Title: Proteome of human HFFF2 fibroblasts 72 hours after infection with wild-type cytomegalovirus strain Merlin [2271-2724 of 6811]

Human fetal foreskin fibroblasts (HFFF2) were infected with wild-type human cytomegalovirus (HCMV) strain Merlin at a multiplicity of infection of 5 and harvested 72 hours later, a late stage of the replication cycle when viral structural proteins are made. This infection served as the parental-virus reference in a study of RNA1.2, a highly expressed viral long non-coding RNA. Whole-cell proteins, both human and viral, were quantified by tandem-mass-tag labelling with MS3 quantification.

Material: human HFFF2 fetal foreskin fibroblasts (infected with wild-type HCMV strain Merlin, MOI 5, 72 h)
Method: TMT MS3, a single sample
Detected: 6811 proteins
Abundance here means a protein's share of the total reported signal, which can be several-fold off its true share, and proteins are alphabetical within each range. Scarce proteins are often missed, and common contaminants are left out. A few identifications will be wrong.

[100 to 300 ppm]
gene	description	organism
ABI1	Abl interactor 1	Homo sapiens
ABRAXAS2	BRISC complex subunit Abraxas 2	Homo sapiens
ACAD11	Acyl-CoA dehydrogenase family member 11	Homo sapiens
ACBD5	Acyl-CoA-binding domain-containing protein 5	Homo sapiens
ACTL6A	Actin-like protein 6A	Homo sapiens
ADI1	Acireductone dioxygenase	Homo sapiens
ADNP	Activity-dependent neuroprotector homeobox protein	Homo sapiens
AGFG1	Arf-GAP domain and FG repeat-containing protein 1	Homo sapiens
AIDA	Axin interactor, dorsalization-associated protein	Homo sapiens
ALG5	Dolichyl-phosphate beta-glucosyltransferase	Homo sapiens
ANK1	Ankyrin-1	Homo sapiens
ANKMY2	Ankyrin repeat and MYND domain-containing protein 2	Homo sapiens
APAF1	Apoptotic protease-activating factor 1	Homo sapiens
APIP	Methylthioribulose-1-phosphate dehydratase	Homo sapiens
APOL2	Apolipoprotein L2	Homo sapiens
ARHGEF12	Rho guanine nucleotide exchange factor 12	Homo sapiens
ARPC1A	Actin-related protein 2/3 complex subunit 1A	Homo sapiens
ATG16L1	Autophagy-related protein 16-1	Homo sapiens
ATG2A	Autophagy-related protein 2 homolog A	Homo sapiens
ATP6V1D	V-type proton ATPase subunit D	Homo sapiens
BMS1	Ribosome biogenesis protein BMS1 homolog	Homo sapiens
BRIX1	Ribosome biogenesis protein BRX1 homolog	Homo sapiens
BTF3L4	Transcription factor BTF3 homolog 4	Homo sapiens
CALCOCO2	Calcium-binding and coiled-coil domain-containing protein 2	Homo sapiens
CANT1	Soluble calcium-activated nucleotidase 1	Homo sapiens
CCDC88A	Girdin	Homo sapiens
CCN2	CCN family member 2	Homo sapiens
CD47	Leukocyte surface antigen CD47	Homo sapiens
CDK5RAP2	CDK5 regulatory subunit-associated protein 2	Homo sapiens
CDK5RAP3	CDK5 regulatory subunit-associated protein 3	Homo sapiens
CLASP1	CLIP-associating protein 1	Homo sapiens
COA7	Cytochrome c oxidase assembly factor 7	Homo sapiens
COBLL1	Cordon-bleu protein-like 1	Homo sapiens
COPS8	COP9 signalosome complex subunit 8	Homo sapiens
CRNKL1	Crooked neck-like protein 1	Homo sapiens
CROT	Peroxisomal carnitine O-octanoyltransferase	Homo sapiens
CRYAB	Alpha-crystallin B chain	Homo sapiens
CRYBG1	Beta/gamma crystallin domain-containing protein 1	Homo sapiens
CRYBG3	Very large A-kinase anchor protein	Homo sapiens
CSNK2A2	Casein kinase II subunit alpha'	Homo sapiens
CSTF2	Cleavage stimulation factor subunit 2	Homo sapiens
CTSL	Procathepsin L	Homo sapiens
DAP3	Small ribosomal subunit protein mS29	Homo sapiens
DCAF7	DDB1- and CUL4-associated factor 7	Homo sapiens
DCP1A	mRNA-decapping enzyme 1A	Homo sapiens
DCTN4	Dynactin subunit 4	Homo sapiens
DCXR	L-xylulose reductase	Homo sapiens
DDR2	Discoidin domain-containing receptor 2	Homo sapiens
DDX28	Probable ATP-dependent RNA helicase DDX28	Homo sapiens
DDX41	Probable ATP-dependent RNA helicase DDX41	Homo sapiens
DDX54	ATP-dependent RNA helicase DDX54	Homo sapiens
DENR	Density-regulated protein	Homo sapiens
DHCR7	7-dehydrocholesterol reductase	Homo sapiens
DHRS7	Dehydrogenase/reductase SDR family member 7	Homo sapiens
DLGAP4	Disks large-associated protein 4	Homo sapiens
DNAJC19	Mitochondrial import inner membrane translocase subunit TIM14	Homo sapiens
DPM1	Dolichol-phosphate mannosyltransferase subunit 1	Homo sapiens
EED	Polycomb protein EED	Homo sapiens
EIF3K	Eukaryotic translation initiation factor 3 subunit K	Homo sapiens
ELP2	Elongator complex protein 2	Homo sapiens
EMC7	Endoplasmic reticulum membrane protein complex subunit 7	Homo sapiens
ENG	Endoglin	Homo sapiens
EOGT	EGF domain-specific O-linked N-acetylglucosamine transferase	Homo sapiens
FAM98B	Protein FAM98B	Homo sapiens
FBLIM1	Filamin-binding LIM protein 1	Homo sapiens
FDXR	NADPH:adrenodoxin oxidoreductase, mitochondrial	Homo sapiens
FMNL1	Formin-like protein 1	Homo sapiens
FTO	Alpha-ketoglutarate-dependent dioxygenase FTO	Homo sapiens
GAR1	H/ACA ribonucleoprotein complex subunit 1	Homo sapiens
GGA2	ADP-ribosylation factor-binding protein GGA2	Homo sapiens
GGCX	Vitamin K-dependent gamma-carboxylase	Homo sapiens
GNE	Bifunctional UDP-N-acetylglucosamine 2-epimerase/N-acetylmannosamine kinase	Homo sapiens
GPATCH4	G patch domain-containing protein 4	Homo sapiens
GSDME	Gasdermin-E	Homo sapiens
H2AX	Histone H2AX	Homo sapiens
HDAC2	Histone deacetylase 2	Homo sapiens
HERC4	Probable E3 ubiquitin-protein ligase HERC4	Homo sapiens
HMOX1	Heme oxygenase 1	Homo sapiens
HOMER3	Homer protein homolog 3	Homo sapiens
HSPB8	Heat shock protein beta-8	Homo sapiens
HSPBP1	Hsp70-binding protein 1	Homo sapiens
IKBKG	NF-kappa-B essential modulator	Homo sapiens
ILKAP	Integrin-linked kinase-associated serine/threonine phosphatase 2C	Homo sapiens
INSR	Insulin receptor	Homo sapiens
IST1	IST1 homolog	Homo sapiens
ITGA6	Integrin alpha-6	Homo sapiens
ITPRID2	Protein ITPRID2	Homo sapiens
KANK2	KN motif and ankyrin repeat domain-containing protein 2	Homo sapiens
KIF4A	Chromosome-associated kinesin KIF4A	Homo sapiens
KRI1	Protein KRI1 homolog	Homo sapiens
LACTB	Serine beta-lactamase-like protein LACTB, mitochondrial	Homo sapiens
LEMD3	Inner nuclear membrane protein Man1	Homo sapiens
LYN	Tyrosine-protein kinase Lyn	Homo sapiens
MAGOH	Protein mago nashi homolog	Homo sapiens
MAN2B1	Lysosomal alpha-mannosidase	Homo sapiens
MAPKAPK2	MAP kinase-activated protein kinase 2	Homo sapiens
MBD3	Methyl-CpG-binding domain protein 3	Homo sapiens
MBNL2	Muscleblind-like protein 2	Homo sapiens
MCMBP	Mini-chromosome maintenance complex-binding protein	Homo sapiens
MDC1	Mediator of DNA damage checkpoint protein 1	Homo sapiens
MIPEP	Mitochondrial intermediate peptidase	Homo sapiens
MRPL38	Large ribosomal subunit protein mL38	Homo sapiens
MRPS9	Small ribosomal subunit protein uS9m	Homo sapiens
MRTO4	mRNA turnover protein 4 homolog	Homo sapiens
MTPAP	Poly(A) RNA polymerase, mitochondrial	Homo sapiens
MVK	Mevalonate kinase	Homo sapiens
NAE1	NEDD8-activating enzyme E1 regulatory subunit	Homo sapiens
NAPRT	Nicotinate phosphoribosyltransferase	Homo sapiens
NCBP1	Nuclear cap-binding protein subunit 1	Homo sapiens
NCOA5	Nuclear receptor coactivator 5	Homo sapiens
NDRG3	Protein NDRG3	Homo sapiens
NDUFA9	NADH dehydrogenase [ubiquinone] 1 alpha subcomplex subunit 9, mitochondrial	Homo sapiens
NGLY1	Peptide-N(4)-(N-acetyl-beta-glucosaminyl)asparagine amidase	Homo sapiens
NHLRC2	NHL repeat-containing protein 2	Homo sapiens
NHP2	H/ACA ribonucleoprotein complex subunit 2	Homo sapiens
NIPBL	Nipped-B-like protein	Homo sapiens
NIPSNAP2	Protein NipSnap homolog 2	Homo sapiens
NMT2	Glycylpeptide N-tetradecanoyltransferase 2	Homo sapiens
NOC2L	Nucleolar complex protein 2 homolog	Homo sapiens
NOP53	Ribosome biogenesis protein NOP53	Homo sapiens
NRAS	GTPase NRas	Homo sapiens
NSFL1C	NSFL1 cofactor p47	Homo sapiens
NUP62	Nuclear pore glycoprotein p62	Homo sapiens
OASL	2'-5'-oligoadenylate synthase-like protein	Homo sapiens
PAK1IP1	p21-activated protein kinase-interacting protein 1	Homo sapiens
PALS2	Protein PALS2	Homo sapiens
PANK4	4'-phosphopantetheine phosphatase	Homo sapiens
PCNT	Pericentrin	Homo sapiens
PDCD10	Programmed cell death protein 10	Homo sapiens
PDGFRB	Platelet-derived growth factor receptor beta	Homo sapiens
PELP1	Proline-, glutamic acid- and leucine-rich protein 1	Homo sapiens
PFDN1	Prefoldin subunit 1	Homo sapiens
PIK3R4	Phosphoinositide 3-kinase regulatory subunit 4	Homo sapiens
PKN2	Serine/threonine-protein kinase N2	Homo sapiens
PPCS	Phosphopantothenate--cysteine ligase	Homo sapiens
PPIG	Peptidyl-prolyl cis-trans isomerase G	Homo sapiens
PPP1R8	Nuclear inhibitor of protein phosphatase 1	Homo sapiens
PPP2CB	Serine/threonine-protein phosphatase 2A catalytic subunit beta isoform	Homo sapiens
PPP4R3B	Serine/threonine-protein phosphatase 4 regulatory subunit 3B	Homo sapiens
PPP6C	Serine/threonine-protein phosphatase 6 catalytic subunit	Homo sapiens
PRKAA1	5'-AMP-activated protein kinase catalytic subunit alpha-1	Homo sapiens
PRSS23	Serine protease 23	Homo sapiens
PTBP3	Polypyrimidine tract-binding protein 3	Homo sapiens
PURB	Transcriptional regulator protein Pur-beta	Homo sapiens
PUS7	Pseudouridylate synthase 7 homolog	Homo sapiens
PWP1	Periodic tryptophan protein 1 homolog	Homo sapiens
RAB34	Ras-related protein Rab-34	Homo sapiens
RAB5C	Ras-related protein Rab-5C	Homo sapiens
RB1CC1	RB1-inducible coiled-coil protein 1	Homo sapiens
RHOG	Rho-related GTP-binding protein RhoG	Homo sapiens
RIPK1	Receptor-interacting serine/threonine-protein kinase 1	Homo sapiens
RIPOR1	Rho family-interacting cell polarization regulator 1	Homo sapiens
RPA3	Replication protein A 14 kDa subunit	Homo sapiens
RPP30	Ribonuclease P protein subunit p30	Homo sapiens
RTN3	Reticulon-3	Homo sapiens
SBNO1	Protein strawberry notch homolog 1	Homo sapiens
SCAF4	SR-related and CTD-associated factor 4	Homo sapiens
SEC11A	Signal peptidase complex catalytic subunit SEC11A	Homo sapiens
SERPINB9	Serpin B9	Homo sapiens
SF3B6	Splicing factor 3B subunit 6	Homo sapiens
SFXN1	Sideroflexin-1	Homo sapiens
SH3BGRL	Adapter SH3BGRL	Homo sapiens
SLAIN2	SLAIN motif-containing protein 2	Homo sapiens
SLC7A1	High affinity cationic amino acid transporter 1	Homo sapiens
SLIRP	SRA stem-loop-interacting RNA-binding protein, mitochondrial	Homo sapiens
SMAP	Small acidic protein	Homo sapiens
SMARCE1	SWI/SNF-related matrix-associated actin-dependent regulator of chromatin subfamily E member 1	Homo sapiens
SMG8	Nonsense-mediated mRNA decay factor SMG8	Homo sapiens
SNRPB2	U2 small nuclear ribonucleoprotein B''	Homo sapiens
SNRPC	U1 small nuclear ribonucleoprotein C	Homo sapiens
SNX12	Sorting nexin-12	Homo sapiens
SPARC	SPARC	Homo sapiens
SPTBN2	Spectrin beta chain, non-erythrocytic 2	Homo sapiens
STAM2	Signal transducing adapter molecule 2	Homo sapiens
STK25	Serine/threonine-protein kinase 25	Homo sapiens
SYAP1	Synapse-associated protein 1	Homo sapiens
TACC2	Transforming acidic coiled-coil-containing protein 2	Homo sapiens
TAX1BP1	Tax1-binding protein 1	Homo sapiens
TBC1D2B	TBC1 domain family member 2B	Homo sapiens
TCF20	Transcription factor 20	Homo sapiens
TNPO3	Transportin-3	Homo sapiens
TOR1B	Torsin-1B	Homo sapiens
TRIM4	E3 ubiquitin-protein ligase TRIM4	Homo sapiens
TRIP4	Activating signal cointegrator 1	Homo sapiens
TSNAX	Translin-associated protein X	Homo sapiens
TSR1	Pre-rRNA-processing protein TSR1 homolog	Homo sapiens
TTC17	Tetratricopeptide repeat protein 17	Homo sapiens
TUBA4A	Tubulin alpha-4A chain	Homo sapiens
TUT7	Terminal uridylyltransferase 7	Homo sapiens
UBE2G1	Ubiquitin-conjugating enzyme E2 G1	Homo sapiens
UBLCP1	Ubiquitin-like domain-containing CTD phosphatase 1	Homo sapiens
UHRF1	E3 ubiquitin-protein ligase UHRF1	Homo sapiens
UL114	Uracil-DNA glycosylase	Human cytomegalovirus
UL117	Protein UL117	Human cytomegalovirus
UL49	Protein UL49	Human cytomegalovirus
UL99	Cytoplasmic envelopment protein 3	Human cytomegalovirus
UPP1	Uridine phosphorylase 1	Homo sapiens
USP10	Ubiquitin carboxyl-terminal hydrolase 10	Homo sapiens
USP39	Ubiquitin carboxyl-terminal hydrolase 39	Homo sapiens
UTP25	U3 small nucleolar RNA-associated protein 25 homolog	Homo sapiens
VIRMA	Protein virilizer homolog	Homo sapiens
VPS13A	Intermembrane lipid transfer protein VPS13A	Homo sapiens
WASL	Actin nucleation-promoting factor WASL	Homo sapiens
WBP11	WW domain-binding protein 11	Homo sapiens
WDFY3	WD repeat and FYVE domain-containing protein 3	Homo sapiens
WDR26	WD repeat-containing protein 26	Homo sapiens
WDR5	WD repeat-containing protein 5	Homo sapiens
WDR75	WD repeat-containing protein 75	Homo sapiens
ZC3H18	Zinc finger CCCH domain-containing protein 18	Homo sapiens
ZC3H4	Zinc finger CCCH domain-containing protein 4	Homo sapiens
ZW10	Centromere/kinetochore protein zw10 homolog	Homo sapiens

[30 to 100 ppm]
gene	protein	organism
ABCF3	ATP-binding cassette sub-family F member 3	Homo sapiens
ABHD16A	Phosphatidylserine lipase ABHD16A	Homo sapiens
ACSF2	Medium-chain acyl-CoA ligase ACSF2, mitochondrial	Homo sapiens
ADAM9	Disintegrin and metalloproteinase domain-containing protein 9	Homo sapiens
ADGRG1	Adhesion G-protein coupled receptor G1	Homo sapiens
AKAP17A	A-kinase anchor protein 17A	Homo sapiens
AKR7A2	Aflatoxin B1 aldehyde reductase member 2	Homo sapiens
ALDH5A1	Succinate-semialdehyde dehydrogenase, mitochondrial	Homo sapiens
AMPD3	AMP deaminase 3	Homo sapiens
AP2S1	AP-2 complex subunit sigma	Homo sapiens
AP3M1	AP-3 complex subunit mu-1	Homo sapiens
AP3S1	AP-3 complex subunit sigma-1	Homo sapiens
APRT	Adenine phosphoribosyltransferase	Homo sapiens
ARHGAP31	Rho GTPase-activating protein 31	Homo sapiens
ARHGEF11	Rho guanine nucleotide exchange factor 11	Homo sapiens
ARL1	ADP-ribosylation factor-like protein 1	Homo sapiens
ARL3	ADP-ribosylation factor-like protein 3	Homo sapiens
ARMC6	Armadillo repeat-containing protein 6	Homo sapiens
ARPC5L	Actin-related protein 2/3 complex subunit 5-like protein	Homo sapiens
ATE1	Arginyl-tRNA--protein transferase 1	Homo sapiens
ATL2	Atlastin-2	Homo sapiens
ATP6AP1	V-type proton ATPase subunit S1	Homo sapiens
ATP6AP2	Renin receptor	Homo sapiens
BAZ1A	Bromodomain adjacent to zinc finger domain protein 1A	Homo sapiens
BCAP29	B-cell receptor-associated protein 29	Homo sapiens
BMP1	Bone morphogenetic protein 1	Homo sapiens
BOLA2	BolA-like protein 2	Homo sapiens
BPHL	Serine hydrolase BPHL	Homo sapiens
BROX	BRO1 domain-containing protein BROX	Homo sapiens
C1orf198	Uncharacterized protein C1orf198	Homo sapiens
CAMK2G	Calcium/calmodulin-dependent protein kinase type II subunit gamma	Homo sapiens
CARHSP1	Calcium-regulated heat-stable protein 1	Homo sapiens
CASKIN2	Caskin-2	Homo sapiens
CCDC51	Mitochondrial potassium channel	Homo sapiens
CDC16	Cell division cycle protein 16 homolog	Homo sapiens
CDH13	Cadherin-13	Homo sapiens
CEP131	Centrosomal protein of 131 kDa	Homo sapiens
CEP97	Centrosomal protein of 97 kDa	Homo sapiens
CGN	Cingulin	Homo sapiens
CHMP2A	Charged multivesicular body protein 2a	Homo sapiens
CHP1	Calcineurin B homologous protein 1	Homo sapiens
CLPB	Mitochondrial disaggregase	Homo sapiens
CLPTM1	Putative lipid scramblase CLPTM1	Homo sapiens
CMPK2	UMP-CMP kinase 2, mitochondrial	Homo sapiens
CNOT10	CCR4-NOT transcription complex subunit 10	Homo sapiens
CNOT2	CCR4-NOT transcription complex subunit 2	Homo sapiens
CNOT3	CCR4-NOT transcription complex subunit 3	Homo sapiens
CNPY2	Protein canopy homolog 2	Homo sapiens
COG8	Conserved oligomeric Golgi complex subunit 8	Homo sapiens
COL4A2	Collagen alpha-2(IV) chain	Homo sapiens
COL5A1	Collagen alpha-1(V) chain	Homo sapiens
CPPED1	Serine/threonine-protein phosphatase CPPED1	Homo sapiens
CRAT	Carnitine O-acetyltransferase	Homo sapiens
CSRP2	Cysteine and glycine-rich protein 2	Homo sapiens
CTBP1	C-terminal-binding protein 1	Homo sapiens
CTDP1	RNA polymerase II subunit A C-terminal domain phosphatase	Homo sapiens
CZIB	CXXC motif containing zinc binding protein	Homo sapiens
DCUN1D5	DCN1-like protein 5	Homo sapiens
DHRS4	Dehydrogenase/reductase SDR family member 4	Homo sapiens
DKC1	H/ACA ribonucleoprotein complex subunit DKC1	Homo sapiens
DLG1	Disks large homolog 1	Homo sapiens
DLGAP5	Disks large-associated protein 5	Homo sapiens
DNAJB12	DnaJ homolog subfamily B member 12	Homo sapiens
DNAJB4	DnaJ homolog subfamily B member 4	Homo sapiens
DNAJC16	DnaJ homolog subfamily C member 16	Homo sapiens
DPP4	Dipeptidyl peptidase 4	Homo sapiens
DPP7	Dipeptidyl peptidase 2	Homo sapiens
ECM1	Extracellular matrix protein 1	Homo sapiens
EIF1B	Eukaryotic translation initiation factor 1b	Homo sapiens
EIF2D	Eukaryotic translation initiation factor 2D	Homo sapiens
ELOA	Elongin-A	Homo sapiens
ENDOD1	Endonuclease domain-containing 1 protein	Homo sapiens
ENOPH1	Enolase-phosphatase E1	Homo sapiens
EPB41L3	Band 4.1-like protein 3	Homo sapiens
ESF1	ESF1 homolog	Homo sapiens
EXOC6	Exocyst complex component 6	Homo sapiens
FAF1	FAS-associated factor 1	Homo sapiens
FAM50A	Protein FAM50A	Homo sapiens
FAM91A1	Protein FAM91A1	Homo sapiens
FAR1	Fatty acyl-CoA reductase 1	Homo sapiens
FBXO22	F-box only protein 22	Homo sapiens
FKBP11	Peptidyl-prolyl cis-trans isomerase FKBP11	Homo sapiens
FNBP4	Formin-binding protein 4	Homo sapiens
FSD1	Fibronectin type III and SPRY domain-containing protein 1	Homo sapiens
FUCA2	Plasma alpha-L-fucosidase	Homo sapiens
FXN	Frataxin, mitochondrial	Homo sapiens
GABARAPL2	Gamma-aminobutyric acid receptor-associated protein-like 2	Homo sapiens
GALK2	N-acetylgalactosamine kinase	Homo sapiens
GALNS	N-acetylgalactosamine-6-sulfatase	Homo sapiens
GATAD2A	Transcriptional repressor p66-alpha	Homo sapiens
GCC1	GRIP and coiled-coil domain-containing protein 1	Homo sapiens
GPATCH8	G patch domain-containing protein 8	Homo sapiens
GRSF1	G-rich sequence factor 1	Homo sapiens
GTF2F1	General transcription factor IIF subunit 1	Homo sapiens
GTF2H1	General transcription factor IIH subunit 1	Homo sapiens
GUK1	Guanylate kinase 1	Homo sapiens
H2BC26	Histone H2B type 3-B	Homo sapiens
H6PD	GDH/6PGL endoplasmic bifunctional protein	Homo sapiens
HMBS	Porphobilinogen deaminase	Homo sapiens
HMGB3	High mobility group protein B3	Homo sapiens
HMGCL	Hydroxymethylglutaryl-CoA lyase, mitochondrial	Homo sapiens
HMGN2	Non-histone chromosomal protein HMG-17	Homo sapiens
HSPA13	Heat shock 70 kDa protein 13	Homo sapiens
HSPA14	Heat shock 70 kDa protein 14	Homo sapiens
IDI1	Isopentenyl-diphosphate Delta-isomerase 1	Homo sapiens
IKBKB	Inhibitor of nuclear factor kappa-B kinase subunit beta	Homo sapiens
INTS13	Integrator complex subunit 13	Homo sapiens
ISYNA1	Inositol-3-phosphate synthase 1	Homo sapiens
ITGA1	Integrin alpha-1	Homo sapiens
ITGB5	Integrin beta-5	Homo sapiens
KDM2A	Lysine-specific demethylase 2A	Homo sapiens
KIF1C	Kinesin-like protein KIF1C	Homo sapiens
KNOP1	Lysine-rich nucleolar protein 1	Homo sapiens
KYAT3	Kynurenine--oxoglutarate transaminase 3	Homo sapiens
LANCL1	Glutathione S-transferase LANCL1	Homo sapiens
LIG3	DNA ligase 3	Homo sapiens
LNPK	Endoplasmic reticulum junction formation protein lunapark	Homo sapiens
LPIN1	Phosphatidate phosphatase LPIN1	Homo sapiens
LSM4	U6 snRNA-associated Sm-like protein LSm4	Homo sapiens
MAGI1	Membrane-associated guanylate kinase, WW and PDZ domain-containing protein 1	Homo sapiens
MARK2	Serine/threonine-protein kinase MARK2	Homo sapiens
MED15	Mediator of RNA polymerase II transcription subunit 15	Homo sapiens
MED23	Mediator of RNA polymerase II transcription subunit 23	Homo sapiens
MFN2	Mitofusin-2	Homo sapiens
MOB1B	MOB kinase activator 1B	Homo sapiens
MRPL15	Large ribosomal subunit protein uL15m	Homo sapiens
MRPL16	Large ribosomal subunit protein uL16m	Homo sapiens
MRPL2	Large ribosomal subunit protein uL2m	Homo sapiens
MRPL47	Large ribosomal subunit protein uL29m	Homo sapiens
MRPS25	Small ribosomal subunit protein mS25	Homo sapiens
MRPS31	Small ribosomal subunit protein mS31	Homo sapiens
MTR	Methionine synthase	Homo sapiens
NCSTN	Nicastrin	Homo sapiens
NDUFAF2	NADH dehydrogenase [ubiquinone] 1 alpha subcomplex assembly factor 2	Homo sapiens
NEDD1	Protein NEDD1	Homo sapiens
NEDD8	Ubiquitin-like protein NEDD8	Homo sapiens
NEK9	Serine/threonine-protein kinase Nek9	Homo sapiens
NEMF	Ribosome quality control complex subunit NEMF	Homo sapiens
NF2	Merlin	Homo sapiens
NID2	Nidogen-2	Homo sapiens
NKIRAS1	NF-kappa-B inhibitor-interacting Ras-like protein 1	Homo sapiens
NRBP1	Nuclear receptor-binding protein	Homo sapiens
NSUN5	28S rRNA (cytosine-C(5))-methyltransferase	Homo sapiens
NUP58	Nucleoporin p58/p45	Homo sapiens
OXR1	Oxidation resistance protein 1	Homo sapiens
PAFAH1B3	Platelet-activating factor acetylhydrolase IB subunit alpha1	Homo sapiens
PAK4	Serine/threonine-protein kinase PAK 4	Homo sapiens
PARN	Poly(A)-specific ribonuclease PARN	Homo sapiens
PARP14	Protein mono-ADP-ribosyltransferase PARP14	Homo sapiens
PDCD6	Programmed cell death protein 6	Homo sapiens
PDE4DIP	Myomegalin	Homo sapiens
PGAM5	Serine/threonine-protein phosphatase PGAM5, mitochondrial	Homo sapiens
PGM5	Phosphoglucomutase-like protein 5	Homo sapiens
PHF5A	PHD finger-like domain-containing protein 5A	Homo sapiens
PIGK	GPI-anchor transamidase	Homo sapiens
PLXNB2	Plexin-B2	Homo sapiens
POLR2E	DNA-directed RNA polymerases I, II, and III subunit RPABC1	Homo sapiens
POLR2L	DNA-directed RNA polymerases I, II, and III subunit RPABC5	Homo sapiens
POP1	Ribonucleases P/MRP protein subunit POP1	Homo sapiens
PPIL2	RING-type E3 ubiquitin-protein ligase PPIL2	Homo sapiens
PPIL4	Peptidyl-prolyl cis-trans isomerase-like 4	Homo sapiens
PPM1A	Protein phosphatase 1A	Homo sapiens
PPM1F	Protein phosphatase 1F	Homo sapiens
PSMD9	26S proteasome non-ATPase regulatory subunit 9	Homo sapiens
PSME4	Proteasome activator complex subunit 4	Homo sapiens
PSTPIP2	Proline-serine-threonine phosphatase-interacting protein 2	Homo sapiens
PTPN9	Tyrosine-protein phosphatase non-receptor type 9	Homo sapiens
PWP2	Periodic tryptophan protein 2 homolog	Homo sapiens
QTRT1	Queuine tRNA-ribosyltransferase catalytic subunit 1	Homo sapiens
RAB27A	Ras-related protein Rab-27A	Homo sapiens
RAD23B	UV excision repair protein RAD23 homolog B	Homo sapiens
RBBP5	Retinoblastoma-binding protein 5	Homo sapiens
RBM34	RNA-binding protein 34	Homo sapiens
RBM8A	RNA-binding protein 8A	Homo sapiens
RELA	Transcription factor p65	Homo sapiens
RFC3	Replication factor C subunit 3	Homo sapiens
RICTOR	Rapamycin-insensitive companion of mTOR	Homo sapiens
RL11	Membrane glycoprotein RL11	Human cytomegalovirus
RMDN1	Regulator of microtubule dynamics protein 1	Homo sapiens
RPA2	Replication protein A 32 kDa subunit	Homo sapiens
RPP38	Ribonuclease P protein subunit p38	Homo sapiens
SDAD1	Protein SDA1 homolog	Homo sapiens
SDF2L1	Stromal cell-derived factor 2-like protein 1	Homo sapiens
SEMA7A	Semaphorin-7A	Homo sapiens
SERPINE1	Plasminogen activator inhibitor 1	Homo sapiens
SIN3A	Paired amphipathic helix protein Sin3a	Homo sapiens
SLC1A5	Neutral amino acid transporter B(0)	Homo sapiens
SMARCD1	SWI/SNF-related matrix-associated actin-dependent regulator of chromatin subfamily D member 1	Homo sapiens
SMARCD2	SWI/SNF-related matrix-associated actin-dependent regulator of chromatin subfamily D member 2	Homo sapiens
SMPD4	Sphingomyelin phosphodiesterase 4	Homo sapiens
SNAP23	Synaptosomal-associated protein 23	Homo sapiens
SNCA	Alpha-synuclein	Homo sapiens
SNRPD3	Small nuclear ribonucleoprotein Sm D3	Homo sapiens
SNRPGP15	Putative small nuclear ribonucleoprotein G-like protein 15	Homo sapiens
SORBS3	Vinexin	Homo sapiens
SPATS2	Spermatogenesis-associated serine-rich protein 2	Homo sapiens
SPECC1	Cytospin-B	Homo sapiens
SPG7	Mitochondrial inner membrane m-AAA protease component paraplegin	Homo sapiens
SPINT1	Kunitz-type protease inhibitor 1	Homo sapiens
SPRYD7	SPRY domain-containing protein 7	Homo sapiens
SRCAP	Helicase SRCAP	Homo sapiens
SRI	Sorcin	Homo sapiens
SRSF11	Serine/arginine-rich splicing factor 11	Homo sapiens
SSR1	Translocon-associated protein subunit alpha	Homo sapiens
STAG1	Cohesin subunit SA-1	Homo sapiens
STAM	Signal transducing adapter molecule 1	Homo sapiens
STK38	Serine/threonine-protein kinase 38	Homo sapiens
STUB1	E3 ubiquitin-protein ligase CHIP	Homo sapiens
STX18	Syntaxin-18	Homo sapiens
SUGP1	SURP and G-patch domain-containing protein 1	Homo sapiens
TANC1	Protein TANC1	Homo sapiens
TBC1D10B	TBC1 domain family member 10B	Homo sapiens
TCAF1	TRPM8 channel-associated factor 1	Homo sapiens
TFIP11	Tuftelin-interacting protein 11	Homo sapiens
TGOLN2	Trans-Golgi network integral membrane protein 2	Homo sapiens
THOC5	THO complex subunit 5	Homo sapiens
TIGAR	Fructose-2,6-bisphosphatase TIGAR	Homo sapiens
TIPRL	TIP41-like protein	Homo sapiens
TMCO1	Calcium load-activated calcium channel	Homo sapiens
TRPV2	Transient receptor potential cation channel subfamily V member 2	Homo sapiens
TUBGCP3	Gamma-tubulin complex component 3	Homo sapiens
UBA5	Ubiquitin-like modifier-activating enzyme 5	Homo sapiens
UBASH3B	Ubiquitin-associated and SH3 domain-containing protein B	Homo sapiens
UBE2H	Ubiquitin-conjugating enzyme E2 H	Homo sapiens
UBE2Q1	Ubiquitin-conjugating enzyme E2 Q1	Homo sapiens
UBE2S	Ubiquitin-conjugating enzyme E2 S	Homo sapiens
UBE4A	Ubiquitin conjugation factor E4 A	Homo sapiens
UBQLN4	Ubiquilin-4	Homo sapiens
UCHL5	Ubiquitin carboxyl-terminal hydrolase isozyme L5	Homo sapiens
UL150A	Uncharacterized protein UL150A	Human cytomegalovirus
UL87	Uncharacterized protein UL87	Human cytomegalovirus
UL95	Protein UL95	Human cytomegalovirus
USP16	Ubiquitin carboxyl-terminal hydrolase 16	Homo sapiens
USP48	Ubiquitin carboxyl-terminal hydrolase 48	Homo sapiens
VPS36	Vacuolar protein-sorting-associated protein 36	Homo sapiens
VPS4A	Vacuolar protein sorting-associated protein 4A	Homo sapiens
WDR33	pre-mRNA 3' end processing protein WDR33	Homo sapiens
WDR36	WD repeat-containing protein 36	Homo sapiens
WDR77	Methylosome protein WDR77	Homo sapiens
YTHDC2	3'-5' RNA helicase YTHDC2	Homo sapiens
ZCCHC8	Zinc finger CCHC domain-containing protein 8	Homo sapiens
ZNF207	BUB3-interacting and GLEBS motif-containing protein ZNF207	Homo sapiens
ZNRD2	Protein ZNRD2	Homo sapiens